## IDH1 (Isocitrate dehydrogenase) in Candida albicans [A0A1D8PEM5]

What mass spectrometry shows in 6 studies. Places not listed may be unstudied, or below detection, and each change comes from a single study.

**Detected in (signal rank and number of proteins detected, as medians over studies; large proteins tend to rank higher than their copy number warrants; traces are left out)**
* cultured cells: rank 160 of 3600 (3 studies, 130 to 210)
* bone marrow-derived macrophages (Mus musculus with Candida albicans): rank 420 of 9300 (1 study)

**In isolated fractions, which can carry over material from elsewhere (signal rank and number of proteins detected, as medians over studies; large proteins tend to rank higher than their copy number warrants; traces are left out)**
* cultured cells, mitochondria: rank 18 of 2000 (1 study)
* biofilm, extracellular vesicles: rank 87 of 400 (1 study)